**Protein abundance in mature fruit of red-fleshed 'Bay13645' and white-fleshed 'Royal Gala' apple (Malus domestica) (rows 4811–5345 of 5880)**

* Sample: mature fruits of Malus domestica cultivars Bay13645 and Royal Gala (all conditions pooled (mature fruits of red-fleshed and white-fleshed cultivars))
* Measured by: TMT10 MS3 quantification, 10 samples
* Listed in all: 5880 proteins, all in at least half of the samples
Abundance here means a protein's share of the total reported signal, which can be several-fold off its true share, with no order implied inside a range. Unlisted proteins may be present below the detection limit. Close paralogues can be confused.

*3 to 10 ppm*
* ACO2 (1-aminocyclopropane-1-carboxylate oxidase 2)
* DVH24_000210 (Photosystem I reaction center subunit VI)
* DVH24_000244 (Phytocyanin domain-containing protein)
* DVH24_000284 (Phosphotransferase)
* DVH24_000429 (CN hydrolase domain-containing protein)
* DVH24_000475 (Fungal lipase-like domain-containing protein)
* DVH24_000720 (Protein arginine methyltransferase NDUFAF7)
* DVH24_000856 (S1 motif domain-containing protein)
* DVH24_000877 (dCTP pyrophosphatase 1)
* DVH24_000929 (Extensin domain-containing protein)
* DVH24_001207 (Uncharacterized protein)
* DVH24_001242 (Thaumatin-like protein)
* DVH24_001305 (PGR5-like protein 1A, chloroplastic)
* DVH24_001475 (acylphosphatase)
* DVH24_001529 (J domain-containing protein)
* DVH24_001635 (Calcium-dependent protein kinase)
* DVH24_001698 (PH domain-containing protein)
* DVH24_001893 (Glycine-rich cell wall structural protein)
* DVH24_001990 (hydroxyethylthiazole kinase)
* DVH24_002083 (Vesicle transport protein USE1)
* DVH24_002133 (Splicing factor 3A subunit 1)
* DVH24_002201 (NADPH--cytochrome P450 reductase)
* DVH24_002464 (Pentacotripeptide-repeat region of PRORP domain-containing protein)
* DVH24_002549 (V-type proton ATPase proteolipid subunit)
* DVH24_002864 (Hcy-binding domain-containing protein)
* DVH24_003033 (ALOG domain-containing protein)
* DVH24_003045 (Hexosyltransferase)
* DVH24_003288 (Serine/threonine-protein phosphatase)
* DVH24_003795 (Rho-GAP domain-containing protein)
* DVH24_004045 (Uncharacterized protein)
* DVH24_004123 (dihydrolipoyllysine-residue succinyltransferase)
* DVH24_004354 (Trafficking protein particle complex subunit 11 domain-containing protein)
* DVH24_004522 (Pectate lyase)
* DVH24_004821 (non-reducing end alpha-L-arabinofuranosidase)
* DVH24_004889 (CRAL-TRIO domain-containing protein)
* DVH24_005120 (Uncharacterized protein)
* DVH24_005141 (Peroxidase)
* DVH24_005290 (RING-type E3 ubiquitin transferase)
* DVH24_005445 (RRM domain-containing protein)
* DVH24_005720 (Vesicle-fusing ATPase)
* DVH24_005742 (Alkaline/neutral invertase)
* DVH24_005747 (ABC transporter domain-containing protein)
* DVH24_005758 (Arogenate dehydratase)
* DVH24_005858 (ABC transporter domain-containing protein)
* DVH24_006026 (non-specific serine/threonine protein kinase)
* DVH24_006083 (TLDc domain-containing protein)
* DVH24_006253 (Calcium-dependent protein kinase)
* DVH24_006307 (Protein kinase domain-containing protein)
* DVH24_006470 (RING-type E3 ubiquitin transferase)
* DVH24_006509 (DNA-directed RNA polymerase subunit)
* DVH24_006548 (Pentacotripeptide-repeat region of PRORP domain-containing protein)
* DVH24_006697 (60S ribosomal protein L31)
* DVH24_006705 (STEEP1 domain-containing protein)
* DVH24_006843 (PH domain-containing protein)
* DVH24_007026 (Pre-mRNA-processing factor 17)
* DVH24_007058 (AD domain-containing protein)
* DVH24_007105 (Leucine-rich repeat-containing N-terminal plant-type domain-containing protein)
* DVH24_007114 (DUF569 domain-containing protein)
* DVH24_007147 (Sugar phosphate transporter domain-containing protein)
* DVH24_007204 (EF-hand domain-containing protein)
* DVH24_007259 (Protein root UVB sensitive/RUS domain-containing protein)
* DVH24_007367 (GCF C-terminal domain-containing protein)
* DVH24_007382 (Metallo-beta-lactamase domain-containing protein)
* DVH24_007521 (Uncharacterized protein)
* DVH24_007536 (AAA+ ATPase domain-containing protein)
* DVH24_007609 (Cleavage and polyadenylation specificity factor subunit 3-II)
* DVH24_007658 (Cyclic nucleotide-binding domain-containing protein)
* DVH24_007996 (S1 motif domain-containing protein)
* DVH24_008109 (Mitogen-activated protein kinase)
* DVH24_008185 (glucose-6-phosphate 1-epimerase)
* DVH24_008285 (ABC transporter domain-containing protein)
* DVH24_008350 (RRM domain-containing protein)
* DVH24_008421 (Rubredoxin-like domain-containing protein)
* DVH24_008507 (CBS domain-containing protein)
* DVH24_008973 (Hexosyltransferase)
* DVH24_009003 (Phospholipid-transporting ATPase)
* DVH24_009121 (Sec20 family protein)
* DVH24_009154 (non-specific serine/threonine protein kinase)
* DVH24_009215 (BRO1 domain-containing protein)
* DVH24_009311 (Brix domain-containing protein)
* DVH24_009492 (Nuclear pore complex protein NUP160 helical domain-containing protein)
* DVH24_009512 (Complex 1 LYR protein domain-containing protein)
* DVH24_009609 (Protein MULTIPLE CHLOROPLAST DIVISION SITE 1)
* DVH24_009688 (Pectin acetylesterase)
* DVH24_009727 (Uncharacterized protein)
* DVH24_009863 (FAD-binding FR-type domain-containing protein)
* DVH24_009929 (beta-fructofuranosidase)
* DVH24_009965 (26S proteasome regulatory subunit RPN10)
* DVH24_009999 (Trafficking protein particle complex subunit)
* DVH24_010001 (FAD-binding domain-containing protein)
* DVH24_010082 (NmrA-like domain-containing protein)
* DVH24_010507 (Thiaminase-2/PQQC domain-containing protein)
* DVH24_010811 (RRM domain-containing protein)
* DVH24_010874 (Bulb-type lectin domain-containing protein)
* DVH24_010997 (peptidylprolyl isomerase)
* DVH24_011361 (Subtilisin-like protease SBT5.6)
* DVH24_011454 (Uncharacterized protein)
* DVH24_011468 (Uncharacterized protein)
* DVH24_011471 (OPA3-like protein)
* DVH24_011529 (Thioredoxin domain-containing protein)
* DVH24_011719 (Peroxidase)
* DVH24_011737 (Aspartic proteinase)
* DVH24_011787 (Transcription initiation factor IIF subunit alpha)
* DVH24_011803 (NADH-ubiquinone oxidoreductase 21kDa subunit N-terminal domain-containing protein)
* DVH24_011824 (Oligopeptide transporter 3)
* DVH24_011841 (Hexosyltransferase)
* DVH24_012110 (SPX domain-containing protein)
* DVH24_012199 (CUE domain-containing protein)
* DVH24_012337 (VHS domain-containing protein)
* DVH24_012347 (Nucleoside phosphorylase domain-containing protein)
* DVH24_012357 (Exostosin GT47 domain-containing protein)
* DVH24_012382 (Auxin-responsive protein)
* DVH24_012545 (Calcium-transporting ATPase)
* DVH24_012553 (A-kinase anchor protein 17A)
* DVH24_012631 (Abscisic acid receptor PYL2)
* DVH24_012813 (BOS complex subunit TMEM147)
* DVH24_012875 (Glycosyltransferase)
* DVH24_012887 (tRNA 4-demethylwyosine synthase (AdoMet-dependent))
* DVH24_013084 (ABC transporter domain-containing protein)
* DVH24_013179 (glucan endo-1,3-beta-D-glucosidase)
* DVH24_013252 (Histone H2A/H2B/H3 domain-containing protein)
* DVH24_013297 (Lipoxygenase)
* DVH24_013348 (Cupin type-1 domain-containing protein)
* DVH24_013616 (Uncharacterized protein)
* DVH24_013725 (Uncharacterized protein)
* DVH24_013815 (ABC-type xenobiotic transporter)
* DVH24_013933 (Phosphoglycerate mutase family protein)
* DVH24_014029 (Protein transport protein Sec61 subunit beta)
* DVH24_014057 (MSP domain-containing protein)
* DVH24_014347 (non-specific serine/threonine protein kinase)
* DVH24_014466 (NAB domain-containing protein)
* DVH24_014522 (Fibronectin type III-like domain-containing protein)
* DVH24_014566 (Methyltransferase)
* DVH24_014685 (Starch synthase, chloroplastic/amyloplastic)
* DVH24_014745 (RING-type domain-containing protein)
* DVH24_014853 (Protein kinase domain-containing protein)
* DVH24_015061 (Pyrrolidone-carboxylate peptidase)
* DVH24_015072 (PsbP C-terminal domain-containing protein)
* DVH24_015166 (Uncharacterized protein)
* DVH24_015260 (DCD domain-containing protein)
* DVH24_015320 (TRUD domain-containing protein)
* DVH24_015372 (GPI-anchor transamidase)
* DVH24_015787 (PsbP C-terminal domain-containing protein)
* DVH24_016015 (Purple acid phosphatase)
* DVH24_016128 (Actin-related protein 7)
* DVH24_016173 (SURP and G-patch domain-containing protein 1-like protein)
* DVH24_016221 (Cysteine protease)
* DVH24_016347 (Protein EI24 homolog)
* DVH24_016445 (Phytocyanin domain-containing protein)
* DVH24_016448 (F-box domain-containing protein)
* DVH24_016546 (Alkaline/neutral invertase)
* DVH24_016559 (Uncharacterized protein)
* DVH24_016594 (Uncharacterized protein)
* DVH24_016729 (WD and tetratricopeptide repeats protein 1)
* DVH24_016811 (Photolyase/cryptochrome alpha/beta domain-containing protein)
* DVH24_016831 (RRM domain-containing protein)
* DVH24_016835 (DUF4057 domain-containing protein)
* DVH24_016960 (Thioredoxin domain-containing protein)
* DVH24_016972 (Prephenate dehydratase domain-containing protein)
* DVH24_017059 (Gnk2-homologous domain-containing protein)
* DVH24_017074 (Glabrous enhancer-binding protein-like DBD domain-containing protein)
* DVH24_017137 (Suppressor of forked domain-containing protein)
* DVH24_017223 (1,3-beta-glucan synthase)
* DVH24_017241 (Rapid ALkalinization Factor)
* DVH24_017293 (D-aminoacyl-tRNA deacylase)
* DVH24_017319 (Nuclear pore complex protein NUP43)
* DVH24_017428 (RRM domain-containing protein)
* DVH24_017611 (Nas2 N-terminal domain-containing protein)
* DVH24_017724 (C2 domain-containing protein)
* DVH24_017726 (Chloride channel protein)
* DVH24_017787 (CR-type domain-containing protein)
* DVH24_017795 (DUF3119 domain-containing protein)
* DVH24_017829 (Phospholipase/carboxylesterase/thioesterase domain-containing protein)
* DVH24_017932 (FRIGIDA-like protein)
* DVH24_017982 (NADPH:adrenodoxin oxidoreductase, mitochondrial)
* DVH24_018010 (Bet v I/Major latex protein domain-containing protein)
* DVH24_018040 (glucan endo-1,3-beta-D-glucosidase)
* DVH24_018065 (Helicase ATP-binding domain-containing protein)
* DVH24_018305 (FYVE-type domain-containing protein)
* DVH24_018679 (Uncharacterized protein)
* DVH24_018781 (Galacturonokinase)
* DVH24_018783 (Glycosyl hydrolase family 13 catalytic domain-containing protein)
* DVH24_018812 (Uncharacterized protein)
* DVH24_018893 (Metaxin)
* DVH24_019008 (DUF2470 domain-containing protein)
* DVH24_019021 (Uncharacterized protein)
* DVH24_019047 (BTB domain-containing protein)
* DVH24_019099 (FCP1 homology domain-containing protein)
* DVH24_019181 (GST N-terminal domain-containing protein)
* DVH24_019204 (Transmembrane protein)
* DVH24_019211 (Fe2OG dioxygenase domain-containing protein)
* DVH24_019218 (DUF7148 domain-containing protein)
* DVH24_019433 (Uncharacterized protein)
* DVH24_019736 (RRM domain-containing protein)
* DVH24_019746 (Gamma-tubulin complex component)
* DVH24_019977 (Late embryogenesis abundant protein LEA-2 subgroup domain-containing protein)
* DVH24_020200 (Glucose-1-phosphate adenylyltransferase)
* DVH24_020227 (Maf-like protein)
* DVH24_020250 (GYF domain-containing protein)
* DVH24_020415 (Tudor domain-containing protein)
* DVH24_020691 (Polyadenylate-binding protein)
* DVH24_020861 (CRC domain-containing protein)
* DVH24_020877 (Beta-adaptin appendage C-terminal subdomain domain-containing protein)
* DVH24_020975 (FAS1 domain-containing protein)
* DVH24_021106 (ENTH domain-containing protein)
* DVH24_021169 (Plastid transcriptionally active 6)
* DVH24_021262 (Golgi apparatus membrane protein TVP23)
* DVH24_021348 (Ribosome-binding factor A)
* DVH24_021360 (Uncharacterized protein)
* DVH24_021624 (DYW domain-containing protein)
* DVH24_021633 (alpha-amylase)
* DVH24_021699 (Leucine-rich repeat-containing N-terminal plant-type domain-containing protein)
* DVH24_022078 (Protein NAP1)
* DVH24_022216 (Glycolipid transfer protein domain-containing protein)
* DVH24_022378 (RRM domain-containing protein)
* DVH24_022409 (Pectinesterase inhibitor domain-containing protein)
* DVH24_022442 (Abscisic acid receptor PYL8)
* DVH24_022475 (ARMC9 CTLH-like domain-containing protein)
* DVH24_022525 (Sec-independent protein translocase protein TATB, chloroplastic)
* DVH24_022622 (fructokinase)
* DVH24_022716 (Pectinesterase inhibitor domain-containing protein)
* DVH24_022933 (GDP-Man:Man(3)GlcNAc(2)-PP-Dol alpha-1,2-mannosyltransferase)
* DVH24_022967 (anthranilate synthase)
* DVH24_023037 (Serine/threonine-protein phosphatase)
* DVH24_023564 (Clathrin/coatomer adaptor adaptin-like N-terminal domain-containing protein)
* DVH24_023698 (SP1L)
* DVH24_023741 (Heparanase-like protein 1)
* DVH24_023768 (xyloglucan 6-xylosyltransferase)
* DVH24_023873 (Transcription factor 25)
* DVH24_023908 (Glycerol-3-phosphate dehydrogenase)
* DVH24_023989 (EF-hand domain-containing protein)
* DVH24_024028 (CDP-diacylglycerol--glycerol-3-phosphate 3-phosphatidyltransferase)
* DVH24_024033 (CN hydrolase domain-containing protein)
* DVH24_024111 (Delta(3)-Delta(2)-enoyl-CoA isomerase)
* DVH24_024155 (XS domain-containing protein)
* DVH24_024166 (Peptidase A1 domain-containing protein)
* DVH24_024262 (Coronatine-insensitive protein 1)
* DVH24_024281 (Amino acid transporter transmembrane domain-containing protein)
* DVH24_024378 (mannosyl-glycoprotein endo-beta-N-acetylglucosaminidase)
* DVH24_024421 (Alpha-galactosidase)
* DVH24_024448 (RPW8 domain-containing protein)
* DVH24_024717 (Transmembrane protein 161B)
* DVH24_025022 (TOG domain-containing protein)
* DVH24_025039 (Rubredoxin-like domain-containing protein)
* DVH24_025056 (AAA+ ATPase domain-containing protein)
* DVH24_025117 (Transmembrane protein)
* DVH24_025127 (Amidohydrolase-related domain-containing protein)
* DVH24_025178 (F-box domain-containing protein)
* DVH24_025194 (sterol 14alpha-demethylase)
* DVH24_025197 (RING-type domain-containing protein)
* DVH24_025379 (Phytochrome)
* DVH24_025495 (Kinesin-like protein)
* DVH24_025534 (SANT domain-containing protein)
* DVH24_025545 (EF-hand domain-containing protein)
* DVH24_025577 (LEC14B homolog)
* DVH24_025608 (Serine aminopeptidase S33 domain-containing protein)
* DVH24_025656 (Uncharacterized protein)
* DVH24_025745 (STI1 domain-containing protein)
* DVH24_025785 (Protein transport protein SEC23)
* DVH24_026059 (Cytochrome P450)
* DVH24_026080 (RNA uridylyltransferase)
* DVH24_026091 (EF-hand domain-containing protein)
* DVH24_026112 (Membrin)
* DVH24_026301 (EF-hand domain-containing protein)
* DVH24_026320 (Uncharacterized protein)
* DVH24_026325 (peptidylprolyl isomerase)
* DVH24_026345 (RPW8 domain-containing protein)
* DVH24_026424 (UBC core domain-containing protein)
* DVH24_026551 (non-specific serine/threonine protein kinase)
* DVH24_026590 (Potassium channel tetramerisation-type BTB domain-containing protein)
* DVH24_026630 (SOUL heme-binding protein)
* DVH24_026719 (Ribulose bisphosphate carboxylase/oxygenase activase, chloroplastic)
* DVH24_026800 (Arf-GAP domain-containing protein)
* DVH24_026854 (Uncharacterized protein)
* DVH24_027133 (Glycosyl hydrolase family 13 catalytic domain-containing protein)
* DVH24_027249 (Thiamine pyrophosphokinase)
* DVH24_027772 (Nuclear pore complex protein Nup107)
* DVH24_027797 (Coatomer subunit beta)
* DVH24_028136 (Protein kinase domain-containing protein)
* DVH24_028411 (Pentacotripeptide-repeat region of PRORP domain-containing protein)
* DVH24_028425 (Cell morphogenesis protein N-terminal domain-containing protein)
* DVH24_028440 (UBR-type domain-containing protein)
* DVH24_028498 (VOC domain-containing protein)
* DVH24_028685 (Glutaredoxin domain-containing protein)
* DVH24_028692 (Protein kinase domain-containing protein)
* DVH24_028716 (Photosystem II reaction center Psb28 protein)
* DVH24_028762 (non-specific serine/threonine protein kinase)
* DVH24_028898 (TatD related DNase)
* DVH24_028946 (Uncharacterized protein)
* DVH24_029046 (Peptidyl-prolyl cis-trans isomerase)
* DVH24_029108 (CCR4-NOT transcription complex subunit 10)
* DVH24_029148 (Maintenance of Photosystem II under High light 2 C-terminal domain-containing protein)
* DVH24_029177 (Ribosome biogenesis regulatory protein homolog)
* DVH24_029190 (MAPK kinase substrate protein)
* DVH24_029233 (Protein kinase domain-containing protein)
* DVH24_029347 (protein-serine/threonine phosphatase)
* DVH24_029387 (Derlin)
* DVH24_029438 (PCI domain-containing protein)
* DVH24_029523 (Uncharacterized protein)
* DVH24_029585 (SEC7 domain-containing protein)
* DVH24_029619 (Amino acid transporter transmembrane domain-containing protein)
* DVH24_029639 (SAC domain-containing protein)
* DVH24_029869 (CRAL-TRIO domain-containing protein)
* DVH24_029899 (Cupin type-1 domain-containing protein)
* DVH24_029947 (SCP domain-containing protein)
* DVH24_029989 (NB-ARC domain-containing protein)
* DVH24_030067 (RRM domain-containing protein)
* DVH24_030073 (Phosphatidylinositol-specific phospholipase C X domain-containing protein)
* DVH24_030096 (Cysteine proteinase)
* DVH24_030193 (BSD domain-containing protein)
* DVH24_030279 (RBR-type E3 ubiquitin transferase)
* DVH24_030380 (TOG domain-containing protein)
* DVH24_030391 (Hexosyltransferase)
* DVH24_030600 (RRM domain-containing protein)
* DVH24_030654 (Peptidyl-prolyl cis-trans isomerase)
* DVH24_030696 (Copper transporter)
* DVH24_030798 (UTP--glucose-1-phosphate uridylyltransferase)
* DVH24_030823 (MalT-like TPR region domain-containing protein)
* DVH24_030833 (Nicastrin)
* DVH24_030959 (Uncharacterized protein)
* DVH24_030963 (Serine-threonine/tyrosine-protein kinase catalytic domain-containing protein)
* DVH24_031020 (1,3-beta-glucan synthase)
* DVH24_031069 (Nuclear cap-binding protein subunit 2)
* DVH24_031090 (NECAP PHear domain-containing protein)
* DVH24_031143 (Uncharacterized protein)
* DVH24_031150 (Uncharacterized protein)
* DVH24_031240 (RNA helicase)
* DVH24_031252 (PX domain-containing protein)
* DVH24_031265 (Protein kinase domain-containing protein)
* DVH24_031294 (Coatomer subunit zeta)
* DVH24_031296 (Embryo-specific protein 3)
* DVH24_031432 (PdxS/SNZ N-terminal domain-containing protein)
* DVH24_031433 (Kinesin-like protein)
* DVH24_031471 (K Homology domain-containing protein)
* DVH24_031526 (Uncharacterized protein)
* DVH24_031655 (UBX domain-containing protein)
* DVH24_031831 (Uncharacterized protein)
* DVH24_031859 (type II protein arginine methyltransferase)
* DVH24_031885 (3-dehydroquinate synthase)
* DVH24_032047 (UDP-arabinopyranose mutase)
* DVH24_032256 (Uncharacterized protein)
* DVH24_032583 (Uncharacterized protein)
* DVH24_032633 (CTLH domain-containing protein)
* DVH24_032691 (GH16 domain-containing protein)
* DVH24_032928 (FCP1 homology domain-containing protein)
* DVH24_032929 (AAA+ ATPase domain-containing protein)
* DVH24_033017 (Maternal effect embryo arrest 59)
* DVH24_033058 (Late embryogenesis abundant protein ECP63-like domain-containing protein)
* DVH24_033124 (RRM domain-containing protein)
* DVH24_033168 (phospholipase D)
* DVH24_033258 (Serine/threonine-protein phosphatase 2A activator)
* DVH24_033266 (Thioredoxin-like fold domain-containing protein)
* DVH24_033280 (Ribosome assembly factor mrt4)
* DVH24_033351 (E3 ubiquitin-protein ligase RNF170)
* DVH24_033596 (GRAM domain-containing protein)
* DVH24_033812 (C2 NT-type domain-containing protein)
* DVH24_033821 (RNA helicase)
* DVH24_034274 (Leucine-rich repeat-containing N-terminal plant-type domain-containing protein)
* DVH24_034317 (Uncharacterized protein)
* DVH24_034565 (UBC core domain-containing protein)
* DVH24_034607 (RNA polymerase II-associated protein 1 C-terminal domain-containing protein)
* DVH24_034609 (Coiled-coil domain-containing protein)
* DVH24_034721 (3-hydroxy-3-methylglutaryl coenzyme A reductase)
* DVH24_034843 (Peptidase A1 domain-containing protein)
* DVH24_034881 (Peptidyl-prolyl cis-trans isomerase)
* DVH24_035001 (Ribosome production factor 2 homolog)
* DVH24_035022 (Far1-related sequence 3)
* DVH24_035053 (polyribonucleotide nucleotidyltransferase)
* DVH24_035071 (Argininosuccinate lyase)
* DVH24_035076 (Post-GPI attachment to proteins factor 3)
* DVH24_035093 (Pyruvate carboxyltransferase domain-containing protein)
* DVH24_035102 (Superoxide dismutase)
* DVH24_035193 (RNA polymerase II subunit 5-mediating protein homolog)
* DVH24_035213 (EF-hand domain-containing protein)
* DVH24_035256 (Peptidase M50 domain-containing protein)
* DVH24_035275 (non-specific serine/threonine protein kinase)
* DVH24_035282 (LisH domain-containing protein)
* DVH24_035742 (Inositol polyphosphate-related phosphatase domain-containing protein)
* DVH24_035752 (Methyltransferase)
* DVH24_035753 (Man1/Src1-like C-terminal domain-containing protein)
* DVH24_035814 (PPIase cyclophilin-type domain-containing protein)
* DVH24_035826 (Expansin-like B1)
* DVH24_035911 (ACT domain-containing protein)
* DVH24_035929 (Protein transport protein sec16)
* DVH24_035995 (Monocopper oxidase-like protein SKU5)
* DVH24_036361 (Protein kinase domain-containing protein)
* DVH24_036463 (non-specific serine/threonine protein kinase)
* DVH24_036746 (DUF1517 domain-containing protein)
* DVH24_036906 (CBS domain-containing protein)
* DVH24_036942 (Acyl-[acyl-carrier-protein] desaturase)
* DVH24_037220 (Protein farnesyltransferase subunit beta)
* DVH24_037510 (Large ribosomal subunit protein uL2 C-terminal domain-containing protein)
* DVH24_037531 (Uncharacterized protein)
* DVH24_037608 (Bulb-type lectin domain-containing protein)
* DVH24_037744 (COV1-like protein)
* DVH24_037905 (Potassium transporter)
* DVH24_037939 (CHCH domain-containing protein)
* DVH24_037967 (inorganic diphosphatase)
* DVH24_038265 (Uncharacterized protein)
* DVH24_038371 (Amine oxidase domain-containing protein)
* DVH24_038382 (Uncharacterized protein)
* DVH24_038425 (Ubiquitin-like domain-containing protein)
* DVH24_038598 (NAD(P)-binding domain-containing protein)
* DVH24_038637 ((R)-mandelonitrile lyase)
* DVH24_038693 (Uncharacterized protein)
* DVH24_038823 (Protein transport protein Sec61 subunit beta)
* DVH24_038939 (DNA ligase)
* DVH24_038947 (RING-type domain-containing protein)
* DVH24_039191 (RING-type E3 ubiquitin transferase)
* DVH24_039362 (Uncharacterized protein)
* DVH24_039600 (Peroxisomal membrane protein PEX14)
* DVH24_039615 (SGNH hydrolase-type esterase domain-containing protein)
* DVH24_039620 (ApaG domain-containing protein)
* DVH24_039631 (Glutaredoxin domain-containing protein)
* DVH24_039675 (Uncharacterized protein)
* DVH24_039722 (Uncharacterized protein)
* DVH24_039725 (OCRE domain-containing protein)
* DVH24_039740 (Radical SAM core domain-containing protein)
* DVH24_039750 (S1 motif domain-containing protein)
* DVH24_039852 (Sialyltransferase-like protein 2)
* DVH24_040004 (UBX domain-containing protein)
* DVH24_040030 (Glutamine-dependent NAD(+) synthetase)
* DVH24_040221 (FAD-binding PCMH-type domain-containing protein)
* DVH24_040326 (ENTH domain-containing protein)
* DVH24_040467 (Ubiquitin receptor RAD23)
* DVH24_040602 (AB hydrolase-1 domain-containing protein)
* DVH24_040644 (Macro domain-containing protein)
* DVH24_040747 (Uncharacterized protein)
* DVH24_040757 (AMP deaminase)
* DVH24_040805 (Uncharacterized protein)
* DVH24_041041 (Uncharacterized protein)
* DVH24_041083 (Uncharacterized protein)
* DVH24_041110 (Coiled-coil domain-containing protein SCD2)
* DVH24_041245 (Stress-response A/B barrel domain-containing protein)
* DVH24_041398 (type I protein arginine methyltransferase)
* DVH24_041427 (RING-type domain-containing protein)
* DVH24_041631 (Small ribosomal subunit protein bS18c)
* DVH24_041644 (Asparagine synthetase [glutamine-hydrolyzing])
* DVH24_041728 (Laccase)
* DVH24_041886 (RRM domain-containing protein)
* DVH24_042196 (Armadillo repeat-containing domain-containing protein)
* DVH24_042563 (Phospho-2-dehydro-3-deoxyheptonate aldolase)
* DVH24_042683 (BPL/LPL catalytic domain-containing protein)
* DVH24_042717 (Fe2OG dioxygenase domain-containing protein)
* DVH24_042738 (N-acyl-aliphatic-L-amino acid amidohydrolase)
* G3FZ80 (Sorbitol-6-phosphate dehydrogenase 1)
* GT (Hexosyltransferase)
* KATNA1 (Katanin p60 ATPase-containing subunit A1)
* LIP1 (Lipoyl synthase, mitochondrial)
* RIN4-1 (RIN4-like protein)
* rpl23 (50S ribosomal protein L23, chloroplastic)
* rpl5 (Ribosomal protein L5)
* rps1 (Ribosomal protein S1)
* rps11 (Small ribosomal subunit protein uS11c)
* SEOb (Sieve element occlusion b)
* SPL13 (SBP-box transcription factor)
* UGT75L17 (Phloretin 4'-O-glucosyltransferase)

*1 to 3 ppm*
* CRTISO-1 (prolycopene isomerase)
* DVH24_000219 (TATA element modulatory factor 1 TATA binding domain-containing protein)
* DVH24_001017 (Uncharacterized protein)
* DVH24_002007 (Purple acid phosphatase)
* DVH24_003029 (Peptide-N4-(N-acetyl-beta-glucosaminyl)asparagine amidase A)
* DVH24_003595 (COP1-interacting protein 7)
* DVH24_003866 (Protein ECERIFERUM 7)
* DVH24_004571 (non-specific serine/threonine protein kinase)
* DVH24_005520 (SHSP domain-containing protein)
* DVH24_006766 (Glycoside hydrolase family 5 domain-containing protein)
* DVH24_008812 (Major facilitator superfamily (MFS) profile domain-containing protein)
* DVH24_009129 (Laccase)
* DVH24_009635 (Nucleotide-diphospho-sugar transferase domain-containing protein)
* DVH24_010664 (Iron-sulfur protein NUBPL)
* DVH24_012142 (RanBP2-type domain-containing protein)
* DVH24_012725 (Reticulon-like protein)
* DVH24_012871 (Cytochrome P450)
* DVH24_012945 (Lon N-terminal domain-containing protein)
* DVH24_013321 (Uncharacterized protein)
* DVH24_013702 (phosphatidylinositol-3,5-bisphosphate 3-phosphatase)
* DVH24_013772 (AUGMIN subunit 7)
* DVH24_013926 (J domain-containing protein)
* DVH24_014289 (RCK N-terminal domain-containing protein)
* DVH24_014873 (ATP-grasp domain-containing protein)
* DVH24_015190 (CBS domain-containing protein)
* DVH24_016305 (phosphoribosylamine--glycine ligase)
* DVH24_016585 (WD40 repeat-containing protein SMU1)
* DVH24_017402 (GDSL esterase/lipase)
* DVH24_017639 (Uncharacterized protein)
* DVH24_018417 (Uncharacterized protein)
* DVH24_018834 (Srp40 C-terminal domain-containing protein)
* DVH24_019842 (Peptidase A1 domain-containing protein)
* DVH24_020632 (Uncharacterized protein)
* DVH24_020746 (TF-B3 domain-containing protein)
* DVH24_020780 (Carboxypeptidase)
* DVH24_022275 (Inositol-tetrakisphosphate 1-kinase)
* DVH24_023126 (Elongator complex protein 1)
* DVH24_024087 (PsbP C-terminal domain-containing protein)
* DVH24_024141 (dolichyl-phosphate beta-glucosyltransferase)
* DVH24_024371 (Peptide-N4-(N-acetyl-beta-glucosaminyl)asparagine amidase A)
* DVH24_025185 (ubiquitinyl hydrolase 1)
* DVH24_026480 (CNH domain-containing protein)
* DVH24_027177 (Serine/threonine-protein phosphatase)
* DVH24_027617 (Exocyst subunit Exo70 family protein)
* DVH24_027936 (Cytochrome P450)
* DVH24_028210 (peroxidase)
* DVH24_028378 (NagB/RpiA/CoA transferase-like superfamily protein)
* DVH24_028402 (Proline dehydrogenase)
* DVH24_029584 (glucan endo-1,3-beta-D-glucosidase)
* DVH24_029586 (FYVE-type domain-containing protein)
* DVH24_029627 (Uncharacterized protein)
* DVH24_029628 (HMG box domain-containing protein)
* DVH24_030564 (Ribosome maturation factor RimP N-terminal domain-containing protein)
* DVH24_031086 (Uncharacterized protein)
* DVH24_031426 (DUF632 domain-containing protein)
* DVH24_031646 (dTMP kinase)
* DVH24_031807 (RNA ligase/cyclic nucleotide phosphodiesterase family protein)
* DVH24_034557 (Uncharacterized protein)
* DVH24_034733 (Histone deacetylase)
* DVH24_036359 (Protein kinase domain-containing protein)
* DVH24_036497 (ARID domain-containing protein)
* DVH24_038286 (WPP domain-containing protein)
* DVH24_038306 (Uncharacterized protein)
* DVH24_038335 (RNA helicase)
* DVH24_039405 (Uncharacterized protein)
* DVH24_039517 (Protein translocase subunit SecA)
* DVH24_039601 (1-deoxy-D-xylulose-5-phosphate reductoisomerase)
* DVH24_039671 (PB1 domain-containing protein)
* DVH24_039888 (Succinate dehydrogenase assembly factor 2, mitochondrial)
* DVH24_040489 (Malectin-like domain-containing protein)
* DVH24_040847 (BURP domain-containing protein)
* DVH24_040919 (Amine oxidase)
* DVH24_040992 (Signal recognition particle subunit SRP72)
* DVH24_041528 (protein-serine/threonine phosphatase)
* DVH24_042048 (Plastid lipid-associated protein/fibrillin conserved domain-containing protein)
* DVH24_042114 (O-fucosyltransferase family protein)
* DVH24_042557 (Uncharacterized protein)
* rpl16 (50S ribosomal protein L16, chloroplastic)